== B4DM78 cDNA FLJ58199, highly similar to Fragile X mental retardation syndrome-related protein 1 in Homo sapiens ==

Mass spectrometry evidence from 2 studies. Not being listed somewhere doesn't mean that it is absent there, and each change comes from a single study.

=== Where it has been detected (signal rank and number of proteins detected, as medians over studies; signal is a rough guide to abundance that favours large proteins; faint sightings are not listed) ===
Mast97 cells [no. 450 of 8700 (1 study)]
MAST109 cells [no. 470 of 8700 (1 study)]
KCNR cells [no. 520 of 8700 (1 study)]
SEM cells [no. 1500 of 8100 (1 study)]